Rattus norvegicus Sfswap Splicing factor, suppressor of white-apricot homolog

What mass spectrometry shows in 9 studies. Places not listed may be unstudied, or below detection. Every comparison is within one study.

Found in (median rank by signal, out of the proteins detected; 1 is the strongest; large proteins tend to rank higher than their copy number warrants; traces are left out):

R28 cells | no. 990 of 4200 (1 study)
INS-1 832/13 cells | no. 1900 of 3200 (1 study)
heart primordium | no. 3400 of 7200 (1 study)
primitive heart tube | no. 3700 of 7100 (1 study)
atrial cardiomyocytes | no. 2900 of 4400 (1 study)
INS-1 cells | no. 3300 of 5000 (1 study)
INS-1E cells | no. 5100 of 10000 (1 study)
NR8383 cells | no. 4000 of 6000 (1 study)
heart | no. 4400 of 6700 (1 study)

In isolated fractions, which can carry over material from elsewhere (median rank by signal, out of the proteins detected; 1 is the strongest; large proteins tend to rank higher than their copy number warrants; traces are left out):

INS-1E cells, nucleus | no. 1700 of 9300 (1 study)

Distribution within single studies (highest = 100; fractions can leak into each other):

fractions of INS-1E cells: nucleus 100, membranes 23, whole 13, cytoplasm 3

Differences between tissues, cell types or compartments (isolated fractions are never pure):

Rattus norvegicus INS-1E cells; cytoplasm vs total lysate: 5.9× lower (n=3)
Rattus norvegicus INS-1E cells; nucleus vs total lysate: 7.1× higher (n=3)

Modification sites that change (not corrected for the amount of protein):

S887 phosphorylation (D3ZTQ1): rat cardiac cells in an in vitro model of myocardial hypertrophy and fibrosis; myocardial hypertrophy and fibrosis model vs control: 1.9× higher (n=3)